glrx3, Glutaredoxin 3, Danio rerio

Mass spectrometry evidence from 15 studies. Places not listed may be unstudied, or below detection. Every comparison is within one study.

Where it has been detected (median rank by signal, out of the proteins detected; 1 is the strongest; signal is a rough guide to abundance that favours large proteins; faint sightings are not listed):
- retina [rank 87 of 1300 (1 study)]
- brain [rank 140 of 800 (1 study)]
- liver [rank 580 of 5200 (1 study)]
- ventricle [rank 730 of 5000 (1 study)]
- atrium [rank 770 of 5300 (1 study)]
- eye [rank 600 of 2700 (1 study)]
- PAC2 cells [rank 980 of 6400 (1 study)]
- larval trunk [rank 960 of 5700 (1 study)]
- larva [rank 750 of 3500 (2 studies, 670 to 840)]
- embryo [rank 860 of 3800 (3 studies, 830 to 1700)]
- testis [rank 520 of 1100 (1 study)]
- sperm [rank 1200 of 4700 (1 study)]
- heart atrium [rank 500 of 830 (1 study)]